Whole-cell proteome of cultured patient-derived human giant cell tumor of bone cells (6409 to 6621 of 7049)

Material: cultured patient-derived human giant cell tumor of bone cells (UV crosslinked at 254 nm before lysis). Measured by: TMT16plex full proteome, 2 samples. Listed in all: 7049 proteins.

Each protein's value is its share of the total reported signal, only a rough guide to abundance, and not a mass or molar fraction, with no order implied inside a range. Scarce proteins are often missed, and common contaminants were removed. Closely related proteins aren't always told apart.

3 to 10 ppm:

| gene | name |
| --- | --- |
| ABHD5 | 1-acylglycerol-3-phosphate O-acyltransferase ABHD5 |
| ABI3BP | Target of Nesh-SH3 |
| ADAT3 | HCG22695, isoform CRA_a |
| AGO3 | Protein argonaute-3 |
| ALAS1 | 5-aminolevulinate synthase, non-specific, mitochondrial |
| ALDH1A3 | Retinaldehyde dehydrogenase 3 |
| AMBRA1 | Activating molecule in BECN1-regulated autophagy protein 1 |
| AMOTL1 | Angiomotin-like protein 1 |
| ANGPT1 | Angiopoietin-1 |
| AP5Z1 | AP-5 complex subunit zeta-1 |
| ARHGEF10L | Rho guanine nucleotide exchange factor 10-like protein |
| ARID4A | AT-rich interactive domain-containing protein 4A |
| ARRB1 | Beta-arrestin-1 |
| ARV1 | Protein ARV1 |
| ASXL2 | Putative Polycomb group protein ASXL2 |
| ATHL1 | Acid trehalase-like protein 1 |
| ATP6V1G1 | V-type proton ATPase subunit G 1 |
| AUH | Methylglutaconyl-CoA hydratase, mitochondrial |
| B8ZZF3 | Mediator of RNA polymerase II transcription subunit 26 |
| BBS2 | Bardet-Biedl syndrome 2 protein homolog |
| BCL9 | B-cell CLL/lymphoma 9 protein |
| BCOR | BCL-6 corepressor |
| BICD1 | BICD1 protein |
| BLTP3A | Bridge-like lipid transfer protein family member 3A |
| BRMS1 | Breast cancer metastasis-suppressor 1 |
| BRPF1 | Peregrin |
| BRS3 | Bombesin receptor subtype-3 |
| BST1 | ADP-ribosyl cyclase/cyclic ADP-ribose hydrolase 2 |
| C16orf13 | UPF0585 protein C16orf13 |
| C18orf32 | UPF0729 protein C18orf32 |
| CACHD1 | VWFA and cache domain-containing protein 1 |
| CASP8AP2 | CASP8-associated protein 2 |
| CCDC28A | Coiled-coil domain-containing protein 28A |
| CCDC92 | Coiled-coil domain-containing protein 92 |
| CDC7 | Cell division cycle 7-related protein kinase |
| CHST3 | Carbohydrate sulfotransferase 3 |
| CHSY3 | Chondroitin sulfate synthase 3 |
| CLMP | CXADR-like membrane protein |
| CLOCK | Circadian locomoter output cycles protein kaput |
| CNOT6 | CCR4-NOT transcription complex subunit 6 |
| COL9A1 | Collagen alpha-1(IX) chain |
| CRACR2A | EF-hand calcium-binding domain-containing protein 4B |
| CRIM1 | Cysteine-rich motor neuron 1 protein |
| CTSS | Cathepsin S |
| CYB561D2 | Transmembrane reductase CYB561D2 |
| CYB5R2 | NADH-cytochrome b5 reductase 2 |
| DGAT1 | Diacylglycerol O-acyltransferase 1 |
| DGUOK | Deoxyguanosine kinase, mitochondrial |
| DYM | Dymeclin |
| E4F1 | Transcription factor E4F1 |
| EIF2AK3 | Eukaryotic translation initiation factor 2-alpha kinase 3 |
| ELOVL5 | Very long chain fatty acid elongase 5 |
| ENOSF1 | Mitochondrial enolase superfamily member 1 |
| ENTPD4 | Ectonucleoside triphosphate diphosphohydrolase 4 |
| ENTR1 | Endosome-associated-trafficking regulator 1 |
| FADD | FAS-associated death domain protein |
| FAM174A | Membrane protein FAM174A |
| FAM73A | Mitoguardin-1 |
| FAM98C | Protein FAM98C |
| FBXO4 | F-box only protein 4 |
| FBXW8 | F-box/WD repeat-containing protein 8 |
| FEM1C | Protein fem-1 homolog C |
| FOPNL | LisH domain-containing protein FOPNL |
| FOXC2 | Forkhead box protein C2 |
| FXN | Frataxin, mitochondrial |
| GABARAPL1 | Gamma-aminobutyric acid receptor-associated protein-like 1 |
| GAS2L1 | GAS2-like protein 1 |
| GAS2L3 | GAS2-like protein 3 |
| GLI2 | Zinc finger protein GLI2 |
| GNB2 | Guanine nucleotide-binding protein G(I)/G(S)/G(T) subunit beta-2 |
| GNB4 | Guanine nucleotide-binding protein subunit beta-4 |
| GPATCH2 | G patch domain-containing protein 2 |
| GPR89A | Golgi pH regulator A |
| GPSM2 | G-protein-signaling modulator 2 |
| GRK6 | Protein-serine/threonine kinase |
| GSTA4 | Glutathione S-transferase A4 |
| HROB | Homologous recombination OB-fold protein |
| IFRD1 | Interferon-related developmental regulator 1 |
| IFT81 | Intraflagellar transport protein 81 homolog |
| IPPK | Inositol-pentakisphosphate 2-kinase |
| IQSEC2 | IQ motif and SEC7 domain-containing protein 2 |
| ITFG1 | T-cell immunomodulatory protein |
| ITGA10 | Integrin alpha-10 |
| JMJD4 | 2-oxoglutarate and iron-dependent oxygenase JMJD4 |
| KCTD18 | BTB/POZ domain-containing protein KCTD18 |
| KLF13 | Krueppel-like factor 13 |
| KLF4 | Krueppel-like factor 4 |
| KLHL11 | Kelch-like protein 11 |
| KLHL12 | Kelch-like protein 12 |
| L3MBTL2 | Lethal(3)malignant brain tumor-like protein 2 |
| LAPTM4A | Lysosomal-associated transmembrane protein 4A |
| LETMD1 | LETM1 domain-containing protein 1 |
| LHFPL2 | LHFPL tetraspan subfamily member 2 protein |
| LMBR1 | Limb region 1 protein homolog |
| LRCH2 | Leucine-rich repeat and calponin homology domain-containing protein 2 |
| LRP10 | Low-density lipoprotein receptor-related protein 10 |
| LSM1 | U6 snRNA-associated Sm-like protein LSm1 |
| MAP3K3 | Mitogen-activated protein kinase kinase kinase 3 |
| MAP9 | MAP9 protein |
| MDFIC | MyoD family inhibitor domain-containing protein |
| METTL2B | tRNA N(3)-cytidine methyltransferase METTL2B |
| MFSD12 | Major facilitator superfamily domain-containing protein 12 |
| MFSD8 | Major facilitator superfamily domain-containing protein 8 |
| MGST1 | Microsomal glutathione S-transferase 1 |
| MICA | MHC class I polypeptide-related sequence A |
| MPP7 | MAGUK p55 subfamily member 7 |
| MPV17 | MpV17 transgene, murine homolog, glomerulosclerosis, isoform CRA_f |
| MRPS21 | Small ribosomal subunit protein bS21m |
| MSANTD4 | Myb/SANT-like DNA-binding domain-containing protein 4 |
| MSC | Musculin |
| MYPN | Myopalladin |
| NAAA | N-acylethanolamine-hydrolyzing acid amidase |
| NABP1 | SOSS complex subunit B2 |
| NCKIPSD | NCK-interacting protein with SH3 domain |
| NDUFA13 | NADH dehydrogenase [ubiquinone] 1 alpha subcomplex subunit 13 |
| NID1 | Nidogen-1 |
| NIPA2 | Magnesium transporter NIPA2 |
| ORMDL2 | ORM1-like protein 2 |
| OSCP1 | Protein OSCP1 |
| OSGEPL1 | tRNA N6-adenosine threonylcarbamoyltransferase, mitochondrial |
| PATZ1 | POZ-, AT hook-, and zinc finger-containing protein 1 |
| PBLD | MAWD binding protein, isoform CRA_d |
| PCDH7 | Protocadherin-7 |
| PDE6D | Retinal rod rhodopsin-sensitive cGMP 3',5'-cyclic phosphodiesterase subunit delta |
| PDGFRA | Platelet-derived growth factor receptor alpha |
| PDZD11 | PDZ domain-containing protein 11 |
| PEA15 | Astrocytic phosphoprotein PEA-15 |
| PEX13 | Peroxisomal membrane protein PEX13 |
| PEX6 | Peroxisomal ATPase PEX6 |
| PHF1 | PHD finger protein 1 |
| PHOSPHO1 | Phosphoethanolamine/phosphocholine phosphatase |
| PIAS2 | E3 SUMO-protein ligase PIAS2 |
| PLEKHA1 | Pleckstrin homology domain-containing family A member 1 |
| PLEKHA7 | Pleckstrin homology domain-containing family A member 7 |
| PNISR | Arginine/serine-rich protein PNISR |
| PNKD | Probable thioesterase PNKD |
| POLL | DNA polymerase lambda |
| PRDM10 | PR domain zinc finger protein 10 |
| PRKCE | Protein kinase C epsilon type |
| PRKD3 | Serine/threonine-protein kinase D3 |
| PSMG4 | Proteasome assembly chaperone 4 |
| PSRC1 | Proline/serine-rich coiled-coil protein 1 |
| PUSL1 | tRNA pseudouridine synthase-like 1 |
| PYGO1 | Pygopus homolog 1 |
| R3HCC1L | Coiled-coil domain-containing protein R3HCC1L |
| RAB3A | Ras-related protein Rab-3A |
| RIC8B | Synembryn-B |
| RIMOC1 | RAB7A-interacting MON1-CCZ1 complex subunit 1 |
| RNF10 | E3 ubiquitin-protein ligase RNF10 |
| RNF138 | E3 ubiquitin-protein ligase RNF138 |
| RSRC1 | Serine/Arginine-related protein 53 |
| RTKN | Rhotekin |
| RXRA | Retinoic acid receptor RXR-alpha |
| RXRB | Retinoic acid receptor RXR-beta |
| S1PR3 | Sphingosine 1-phosphate receptor 3 |
| SAC3D1 | SAC3 domain-containing protein 1 |
| SAGE1 | Sarcoma antigen 1 |
| SAMD8 | Sphingomyelin synthase-related protein 1 |
| SCHIP1 | Schwannomin-interacting protein 1 |
| SCMH1 | Polycomb protein SCMH1 |
| SDCCAG3 | Serologically defined colon cancer antigen 3 |
| SDHAF3 | Succinate dehydrogenase assembly factor 3, mitochondrial |
| SIRT3 | NAD-dependent protein deacetylase sirtuin-3, mitochondrial |
| SIX1 | Homeobox protein SIX1 |
| SLC25A25 | Mitochondrial adenyl nucleotide antiporter SLC25A25 |
| SLC27A3 | Long-chain fatty acid transport protein 3 |
| SLC35F2 | Solute carrier family 35 member F2 |
| SMOC1 | SPARC-related modular calcium-binding protein 1 |
| SMPD1 | Sphingomyelin phosphodiesterase |
| SMPD2 | Sphingomyelin phosphodiesterase 2 |
| SNRK | SNF-related serine/threonine-protein kinase |
| SOWAHC | Ankyrin repeat domain-containing protein SOWAHC |
| SOX5 | Transcription factor SOX-5 |
| SP7 | Transcription factor Sp7 |
| SSR3 | Translocon-associated protein subunit gamma |
| ST3GAL1 | CMP-N-acetylneuraminate-beta-galactosamide-alpha-2,3-sialyltransferase 1 |
| STEAP2 | Metalloreductase STEAP2 |
| STK11 | Serine/threonine-protein kinase STK11 |
| STRADA | STE20-related kinase adapter protein alpha |
| SUCO | SUN domain-containing ossification factor |
| SURF1 | SURF1-like protein |
| SURF2 | Surfeit locus protein 2 |
| TADA1 | Transcriptional adapter 1 |
| TAF4B | Transcription initiation factor TFIID subunit 4B |
| TBC1D22B | TBC1 domain family member 22B |
| TEPSIN | AP-4 complex accessory subunit Tepsin |
| TFDP1 | Transcription factor Dp-1 |
| TMEM106A | Transmembrane protein 106A |
| TMEM161B | Transmembrane protein 161B |
| TMEM168 | Transmembrane protein 168 |
| TMEM185B | Transmembrane protein 185B |
| TMEM259 | Membralin |
| TMEM63A | Mechanosensitive cation channel TMEM63A |
| TMLHE | Trimethyllysine dioxygenase, mitochondrial |
| TOMM40L | Mitochondrial import receptor subunit TOM40B |
| TRMT61B | tRNA (adenine(58)-N(1))-methyltransferase, mitochondrial |
| TSEN54 | tRNA-splicing endonuclease subunit Sen54 |
| TTC25 | Tetratricopeptide repeat protein 25 |
| TXNIP | Thioredoxin-interacting protein |
| VAMP4 | Vesicle-associated membrane protein 4 |
| WDR20 | WD repeat-containing protein 20 |
| WNK2 | Serine/threonine-protein kinase WNK2 |
| WRAP73 | WD repeat domain 8, isoform CRA_c |
| XYLT2 | Xylosyltransferase 2 |
| ZBED5 | Zinc finger BED domain-containing protein 5 |
| ZCCHC7 | Zinc finger CCHC domain-containing protein 7 |
| ZFAND5 | AN1-type zinc finger protein 5 |
| ZFHX4 | Zinc finger homeobox protein 4 |
| ZFP36L2 | Zinc finger protein 36, C3H1 type-like 2 |
| ZFYVE9 | Zinc finger FYVE domain-containing protein 9 |
| ZNF302 | Zinc finger protein 302 |
| ZNHIT3 | Zinc finger HIT domain-containing protein 3 |
| ZYG11B | Protein zyg-11 homolog B |